== Protein content of untreated human DKFZ-BT40 pediatric low-grade glioma cells (1 to 313 of 5648) ==

DKFZ-BT40 is a cultured cell line derived from a pediatric low-grade glioma, a childhood brain tumour driven by constant activation of the MAPK (RAS–RAF–MEK–ERK) signalling pathway. The cells shown here were grown without drug and serve as the baseline for a time course of MEK inhibition.

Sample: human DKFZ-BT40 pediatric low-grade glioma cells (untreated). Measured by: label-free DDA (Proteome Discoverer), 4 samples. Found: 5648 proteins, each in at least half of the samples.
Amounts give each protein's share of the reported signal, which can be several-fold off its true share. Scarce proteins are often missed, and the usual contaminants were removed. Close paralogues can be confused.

rank	gene	name	abundance (ppm)
1	VIM	Vimentin	160000
2	ACTB	Actin, cytoplasmic 1	40000
3	GAPDH	Glyceraldehyde-3-phosphate dehydrogenase	11000
4	EEF1A1	Elongation factor 1-alpha 1	11000
5	HSP90AA1	Heat shock protein HSP 90-alpha	9400
6	H2BC18	Histone H2B type 2-F	8300
7	HSPA5	Endoplasmic reticulum chaperone BiP	8200
8	H4C1	Histone H4	8000
9	HSPA8	Heat shock cognate 71 kDa protein	7900
10	PKM	Pyruvate kinase PKM	7900
11	H2AZ2	Histone H2A.V	7700
12	AHNAK	Neuroblast differentiation-associated protein AHNAK	7300
13	HSP90B1	Endoplasmin	7300
14	LGALS1	Galectin-1	6900
15	TUBA1A	Tubulin alpha-1A chain	6900
16	TUBB4B	Tubulin beta-4B chain	6700
17	ENO1	Alpha-enolase	6500
18	FLNA	Filamin-A	6500
19	MYH9	Myosin-9	6000
20	EEF2	Elongation factor 2	5500
21	ANXA2	Annexin A2	5200
22	HSPD1	60 kDa heat shock protein, mitochondrial	5000
23	CALR	Calreticulin	5000
24	LMNA	Prelamin-A/C	4900
25	ANPEP	Aminopeptidase N	4800
26	H3C1	Histone H3.1	4800
27	PLEC	Plectin	4700
28	DYNC1H1	Cytoplasmic dynein 1 heavy chain 1	4700
29	LDHA	L-lactate dehydrogenase A chain	4300
30	HNRNPA1	Heterogeneous nuclear ribonucleoprotein A1	4200
31	HSP90AB1	Heat shock protein HSP 90-beta	4100
32	PRDX1	Peroxiredoxin-1	3900
33	TNC	Tenascin	3800
34	MSN	Moesin	3800
35	ALDOA	Fructose-bisphosphate aldolase A	3600
36	FN1	Fibronectin	3500
37	PDIA3	Protein disulfide-isomerase A3	3400
38	ACTA2	Actin, aortic smooth muscle	3400
39	PYGB	Glycogen phosphorylase, brain form	3400
40	HSPA9	Stress-70 protein, mitochondrial	3200
41	PRKDC	DNA-dependent protein kinase catalytic subunit	3100
42	PFN1	Profilin-1	3100
43	ACTN1	Alpha-actinin-1	3000
44	PDIA4	Protein disulfide-isomerase A4	2900
45	HNRNPA2B1	Heterogeneous nuclear ribonucleoproteins A2/B1	2900
46	HNRNPK	Heterogeneous nuclear ribonucleoprotein K	2900
47	CFL1	Cofilin-1	2800
48	NCL	Nucleolin	2800
49	HSPE1	10 kDa heat shock protein, mitochondrial	2800
50	VCP	Transitional endoplasmic reticulum ATPase	2700
51	YWHAZ	14-3-3 protein zeta/delta	2600
52	ATP5F1B	ATP synthase F(1) complex subunit beta, mitochondrial	2500
53	ANXA1	Annexin A1	2400
54	MDH2	Malate dehydrogenase, mitochondrial	2400
55	CLTC	Clathrin heavy chain 1	2400
56	PPIA	Peptidyl-prolyl cis-trans isomerase A	2400
57	ATP5F1A	ATP synthase F(1) complex subunit alpha, mitochondrial	2300
58	FLNB	Filamin-B	2200
59	PPIB	Peptidyl-prolyl cis-trans isomerase B	2200
60	ACTN4	Alpha-actinin-4	2200
61	RPS27A	Ubiquitin-ribosomal protein eS31 fusion protein	2200
62	TPI1	Triosephosphate isomerase	2100
63	TAGLN2	Transgelin-2	2100
64	TPM4	Tropomyosin alpha-4 chain	2100
65	HNRNPU	Heterogeneous nuclear ribonucleoprotein U	2100
66	RPS3	Small ribosomal subunit protein uS3	1900
67	FERMT1	Fermitin family homolog 1	1900
68	SGTA	Small glutamine-rich tetratricopeptide repeat-containing protein alpha	1900
69	EIF4A1	Eukaryotic initiation factor 4A-I	1900
70	P4HB	Protein disulfide-isomerase	1900
71	ITGB1	Integrin beta-1	1900
72	HNRNPM	Heterogeneous nuclear ribonucleoprotein M	1800
73	LDHB	L-lactate dehydrogenase B chain	1800
74	SLC25A5	ADP/ATP translocase 2	1800
75	ANXA5	Annexin A5	1800
76	EEF1G	Elongation factor 1-gamma	1700
77	VCL	Vinculin	1700
78	H2AC25	Histone H2A type 3	1700
79	RACK1	Small ribosomal subunit protein RACK1	1700
80	NES	Nestin	1700
81	SPTAN1	Spectrin alpha chain, non-erythrocytic 1	1600
82	TLN1	Talin-1	1600
83	TMSB4X	Thymosin beta-4	1600
84	ANXA6	Annexin A6	1600
85	CCT8	T-complex protein 1 subunit theta	1600
86	UBA1	Ubiquitin-like modifier-activating enzyme 1	1600
87	GANAB	Neutral alpha-glucosidase AB	1500
88	RPL4	Large ribosomal subunit protein uL4	1500
89	VDAC1	Non-selective voltage-gated ion channel VDAC1	1500
90	CTSB	Cathepsin B	1500
91	HDGF	Hepatoma-derived growth factor	1500
92	CCT5	T-complex protein 1 subunit epsilon	1500
93	SFPQ	Splicing factor, proline- and glutamine-rich	1400
94	ILF3	Interleukin enhancer-binding factor 3	1400
95	GSTO1	Glutathione S-transferase omega-1	1400
96	CCT2	T-complex protein 1 subunit beta	1400
97	GALNT7	N-acetylgalactosaminyltransferase 7	1400
98	HNRNPA3	Heterogeneous nuclear ribonucleoprotein A3	1400
99	HNRNPC	Heterogeneous nuclear ribonucleoproteins C1/C2	1400
100	CANX	Calnexin	1400
101	RPSA	Small ribosomal subunit protein uS2	1400
102	PGK1	Phosphoglycerate kinase 1	1300
103	CCT7	T-complex protein 1 subunit eta	1300
104	RAN	GTP-binding nuclear protein Ran	1300
105	ACSL4	Long-chain-fatty-acid--CoA ligase 4	1300
106	PTBP1	Polypyrimidine tract-binding protein 1	1300
107	CCT3	T-complex protein 1 subunit gamma	1300
108	DDX39B	Spliceosome RNA helicase DDX39B	1300
109	TCP1	T-complex protein 1 subunit alpha	1300
110	NPM1	Nucleophosmin	1200
111	RPLP0	Large ribosomal subunit protein uL10	1200
112	SERPINH1	Serpin H1	1200
113	YES1	Tyrosine-protein kinase Yes	1200
114	SPTBN1	Spectrin beta chain, non-erythrocytic 1	1200
115	HNRNPD	Heterogeneous nuclear ribonucleoprotein D0	1200
116	DHX9	ATP-dependent RNA helicase A	1200
117	EEF1D	Elongation factor 1-delta	1200
118	HSPG2	Basement membrane-specific heparan sulfate proteoglycan core protein	1200
119	ACOT7	Cytosolic acyl coenzyme A thioester hydrolase	1200
120	AKR1C1	Aldo-keto reductase family 1 member C1	1200
121	PDIA6	Protein disulfide-isomerase A6	1200
122	HYOU1	Hypoxia up-regulated protein 1	1100
123	NME2	Nucleoside diphosphate kinase B	1100
124	MYOF	Myoferlin	1100
125	SND1	Staphylococcal nuclease domain-containing protein 1	1100
126	FASN	Fatty acid synthase	1100
127	CCT4	T-complex protein 1 subunit delta	1100
128	NONO	Non-POU domain-containing octamer-binding protein	1100
129	PLOD2	Procollagen-lysine,2-oxoglutarate 5-dioxygenase 2	1100
130	TXNDC5	Thioredoxin domain-containing protein 5	1100
131	TUBB	Tubulin beta chain	1100
132	CALD1	Caldesmon	1100
133	CAP1	Adenylyl cyclase-associated protein 1	1100
134	CALU	Calumenin	1100
135	YWHAE	14-3-3 protein epsilon	1100
136	CSTB	Cystatin-B	1100
137	LMNB1	Lamin-B1	1100
138	GARS1	Glycine--tRNA ligase	1100
139	PSMD2	26S proteasome non-ATPase regulatory subunit 2	1000
140	RTN4	Reticulon-4	1000
141	LRPPRC	Leucine-rich PPR motif-containing protein, mitochondrial	1000
142	TKT	Transketolase	1000
143	CKAP4	Cytoskeleton-associated protein 4	1000
144	PABPC1	Polyadenylate-binding protein 1	1000
145	PCBP1	Poly(rC)-binding protein 1	1000
146	CCT6A	T-complex protein 1 subunit zeta	1000
147	SRRM2	Serine/arginine repetitive matrix protein 2	980
148	TUBB6	Tubulin beta-6 chain	980
149	DDX17	Probable ATP-dependent RNA helicase DDX17	980
150	MATR3	Matrin-3	980
151	PSMC2	26S proteasome regulatory subunit 7	980
152	PA2G4	Proliferation-associated protein 2G4	980
153	ALDH1A3	Retinaldehyde dehydrogenase 3	980
154	HNRNPL	Heterogeneous nuclear ribonucleoprotein L	970
155	XRCC5	X-ray repair cross-complementing protein 5	970
156	RPS2	Small ribosomal subunit protein uS5	960
157	XRCC6	X-ray repair cross-complementing protein 6	960
158	PRKCSH	Glucosidase 2 subunit beta	950
159	GDI2	Rab GDP dissociation inhibitor beta	950
160	HNRNPH2	Heterogeneous nuclear ribonucleoprotein H2	940
161	RPS12	Small ribosomal subunit protein eS12	930
162	RPS3A	Small ribosomal subunit protein eS1	890
163	RRBP1	Ribosome-binding protein 1	890
164	CLIC1	Chloride intracellular channel protein 1	880
165	YBX1	Y-box-binding protein 1	880
166	SSB	Lupus La protein	880
167	RPL3	Large ribosomal subunit protein uL3	870
168	YWHAQ	14-3-3 protein theta	870
169	ACTR3	Actin-related protein 3	860
170	PGAM1	Phosphoglycerate mutase 1	860
171	HSPA4	Heat shock 70 kDa protein 4	860
172	TUFM	Elongation factor Tu, mitochondrial	850
173	ACLY	ATP-citrate synthase	850
174	AHCY	Adenosylhomocysteinase	850
175	MYL6	Myosin light polypeptide 6	850
176	CD44	CD44 antigen	840
177	HADHA	Trifunctional enzyme subunit alpha, mitochondrial	840
178	S100A6	Protein S100-A6	830
179	EFTUD2	116 kDa U5 small nuclear ribonucleoprotein component	830
180	PARK7	Parkinson disease protein 7	830
181	H2BC20P	Putative histone H2B type 2-C	820
182	FSCN1	Fascin	820
183	LMNB2	Lamin-B2	820
184	SRRM1	Serine/arginine repetitive matrix protein 1	810
185	HSPB1	Heat shock protein beta-1	810
186	MAP4	Microtubule-associated protein 4	810
187	CAND1	Cullin-associated NEDD8-dissociated protein 1	810
188	STIP1	Stress-induced-phosphoprotein 1	800
189	EIF3A	Eukaryotic translation initiation factor 3 subunit A	800
190	UAP1	UDP-N-acetylhexosamine pyrophosphorylase	790
191	PDCD6IP	Programmed cell death 6-interacting protein	790
192	ACO2	Aconitate hydratase, mitochondrial	790
193	MCM2	DNA replication licensing factor MCM2	790
194	RPL12	Large ribosomal subunit protein uL11	780
195	ADD1	Alpha-adducin	780
196	IGF2BP2	Insulin-like growth factor 2 mRNA-binding protein 2	780
197	PSMA4	Proteasome subunit alpha type-4	780
198	HMGB1	High mobility group protein B1	770
199	GSTP1	Glutathione S-transferase P	770
200	MVP	Major vault protein	770
201	SET	Protein SET	770
202	KHSRP	Far upstream element-binding protein 2	770
203	ATP1A1	Sodium/potassium-transporting ATPase subunit alpha-1	760
204	SF3B1	Splicing factor 3B subunit 1	750
205	NUMA1	Nuclear mitotic apparatus protein 1	750
206	ILF2	Interleukin enhancer-binding factor 2	740
207	HMGA1	High mobility group protein HMG-I/HMG-Y	740
208	IQGAP1	Ras GTPase-activating-like protein IQGAP1	740
209	SYNCRIP	Heterogeneous nuclear ribonucleoprotein Q	730
210	VDAC2	Non-selective voltage-gated ion channel VDAC2	730
211	PLIN3	Perilipin-3	720
212	NT5E	5'-nucleotidase	720
213	PRRC1	Protein PRRC1	720
214	SRSF1	Serine/arginine-rich splicing factor 1	720
215	RPLP2	Large ribosomal subunit protein P2	710
216	PLS3	Plastin-3	710
217	RPL6	Large ribosomal subunit protein eL6	710
218	FUS	RNA-binding protein FUS	710
219	RPS4X	Small ribosomal subunit protein eS4, X isoform	700
220	PSAP	Prosaposin	700
221	PTMA	Prothymosin alpha	700
222	PRDX3	Thioredoxin-dependent peroxide reductase, mitochondrial	690
223	HNRNPH1	Heterogeneous nuclear ribonucleoprotein H	690
224	ATIC	Bifunctional purine biosynthesis protein ATIC	690
225	TRIM28	Transcription intermediary factor 1-beta	690
226	RPL7	Large ribosomal subunit protein uL30	680
227	EPRS1	Bifunctional glutamate/proline--tRNA ligase	680
228	RPN1	Dolichyl-diphosphooligosaccharide--protein glycosyltransferase subunit 1	680
229	HSPA1B	Heat shock 70 kDa protein 1B	670
230	PSAT1	Phosphoserine aminotransferase	670
231	KPNB1	Importin subunit beta-1	670
232	PSMD5	26S proteasome non-ATPase regulatory subunit 5	670
233	MARCKS	Myristoylated alanine-rich C-kinase substrate	670
234	EEF1B2	Elongation factor 1-beta	670
235	FUBP1	Far upstream element-binding protein 1	660
236	PRDX6	Peroxiredoxin-6	650
237	EIF5A	Eukaryotic translation initiation factor 5A-1	650
238	MX1	Interferon-induced GTP-binding protein Mx1	650
239	WARS1	Tryptophan--tRNA ligase, cytoplasmic	650
240	EIF3D	Eukaryotic translation initiation factor 3 subunit D	650
241	HNRNPUL2	Heterogeneous nuclear ribonucleoprotein U-like protein 2	640
242	EIF2S3	Eukaryotic translation initiation factor 2 subunit 3	640
243	TUBB3	Tubulin beta-3 chain	640
244	RPL18	Large ribosomal subunit protein eL18	640
245	RPS18	Small ribosomal subunit protein uS13	640
246	TMSB10	Thymosin beta-10	630
247	RPL23A	Large ribosomal subunit protein uL23	630
248	CS	Citrate synthase, mitochondrial	610
249	MYL12B	Myosin regulatory light chain 12B	610
250	RPL7A	Large ribosomal subunit protein eL8	610
251	RPS8	Small ribosomal subunit protein eS8	610
252	RAB1B	Ras-related protein Rab-1B	610
253	RPL13A	Large ribosomal subunit protein uL13	610
254	TGM2	Protein-glutamine gamma-glutamyltransferase 2	610
255	DPYSL2	Dihydropyrimidinase-related protein 2	610
256	RPS7	Small ribosomal subunit protein eS7	610
257	ARF1	ADP-ribosylation factor 1	610
258	NCAM1	Neural cell adhesion molecule 1	600
259	RPL5	Large ribosomal subunit protein uL18	590
260	AARS1	Alanine--tRNA ligase, cytoplasmic	590
261	VPS35	Vacuolar protein sorting-associated protein 35	590
262	RPL10	Large ribosomal subunit protein uL16	580
263	HDLBP	Vigilin	580
264	RPL11	Large ribosomal subunit protein uL5	570
265	CAPG	Macrophage-capping protein	570
266	PDLIM1	PDZ and LIM domain protein 1	570
267	PHB2	Prohibitin-2	570
268	COPA	Coatomer subunit alpha	570
269	SNRNP200	U5 small nuclear ribonucleoprotein 200 kDa helicase	570
270	RPS15A	Small ribosomal subunit protein uS8	570
271	DYNC1I2	Cytoplasmic dynein 1 intermediate chain 2	560
272	RPL13	Large ribosomal subunit protein eL13	560
273	H1-4	Histone H1.4	560
274	DSTN	Destrin	560
275	SHMT2	Serine hydroxymethyltransferase, mitochondrial	550
276	RPS21	Small ribosomal subunit protein eS21	550
277	RPS20	Small ribosomal subunit protein uS10	550
278	YARS1	Tyrosine--tRNA ligase, cytoplasmic	550
279	NNMT	Nicotinamide N-methyltransferase	540
280	EIF4G1	Eukaryotic translation initiation factor 4 gamma 1	540
281	ACTG1	Actin, cytoplasmic 2	540
282	TARS1	Threonine--tRNA ligase 1, cytoplasmic	540
283	TPM3	Tropomyosin alpha-3 chain	540
284	CAPN2	Calpain-2 catalytic subunit	530
285	AP2A1	AP-2 complex subunit alpha-1	530
286	COL6A2	Collagen alpha-2(VI) chain	530
287	NAP1L1	Nucleosome assembly protein 1-like 1	530
288	PPP2R1A	Serine/threonine-protein phosphatase 2A 65 kDa regulatory subunit A alpha isoform	530
289	RPS25	Small ribosomal subunit protein eS25	520
290	FKBP10	Peptidyl-prolyl cis-trans isomerase FKBP10	520
291	RPL27A	Large ribosomal subunit protein uL15	520
292	RPS14	Small ribosomal subunit protein uS11	520
293	YWHAB	14-3-3 protein beta/alpha	520
294	S100A11	Protein S100-A11	520
295	RPS16	Small ribosomal subunit protein uS9	520
296	AP2B1	AP-2 complex subunit beta	520
297	HLA-A	HLA class I histocompatibility antigen, A alpha chain	520
298	ATP2A2	Sarcoplasmic/endoplasmic reticulum calcium ATPase 2	520
299	BCLAF1	Bcl-2-associated transcription factor 1	510
300	STMN1	Stathmin	510
301	GART	Trifunctional purine biosynthetic protein adenosine-3	510
302	STAT1	Signal transducer and activator of transcription 1-alpha/beta	510
303	COL1A1	Collagen alpha-1(I) chain	500
304	ATRX	Transcriptional regulator ATRX	500
305	G3BP1	Ras GTPase-activating protein-binding protein 1	500
306	PHB1	Prohibitin 1	490
307	WDR1	WD repeat-containing protein 1	490
308	RPL27	Large ribosomal subunit protein eL27	490
309	PRPS2	Ribose-phosphate pyrophosphokinase 2	490
310	UGGT1	UDP-glucose:glycoprotein glucosyltransferase 1	490
311	HNRNPF	Heterogeneous nuclear ribonucleoprotein F	480
312	CD59	CD59 glycoprotein	480
313	GOT2	Aspartate aminotransferase, mitochondrial	480

Vimentin, the intermediate filament typical of glial and mesenchymal cells, ranks far above everything else, followed by actin, glycolytic enzymes and chaperones. Extracellular matrix proteins such as tenascin-C and fibronectin, together with aminopeptidase N, reflect the adherent, matrix-producing character of these cells.